== Rice leaf proteins after 6 hours of 150 mM NaCl at the roots compared with untreated plants ==

Two-week-old rice plants grown in hydroponic solution received 150 mM NaCl at the roots, and leaves were collected after 6 h and compared with leaves of untreated plants. At this early stage salt acts mainly as an osmotic stress on the plant, triggering abscisic acid signalling in the shoot.

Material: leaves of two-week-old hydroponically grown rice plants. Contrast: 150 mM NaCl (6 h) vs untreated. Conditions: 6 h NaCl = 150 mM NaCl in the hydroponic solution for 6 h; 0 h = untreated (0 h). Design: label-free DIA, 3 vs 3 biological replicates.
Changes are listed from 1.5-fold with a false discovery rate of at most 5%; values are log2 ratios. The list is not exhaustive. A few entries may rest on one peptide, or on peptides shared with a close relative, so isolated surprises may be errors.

Of 7455 proteins tested, 2 were higher and none lower in “6 h NaCl” than in “0 h”.

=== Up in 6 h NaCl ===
Gene	Protein	Log2 fold change
OsJ_10624	Hexosyltransferase	+3.6
OJ1165_F02.103	Hexosyltransferase	+3.2

Two hexosyltransferases rise at this time point. Whole-leaf extracts combine many cell types, so changes confined to one tissue are diluted.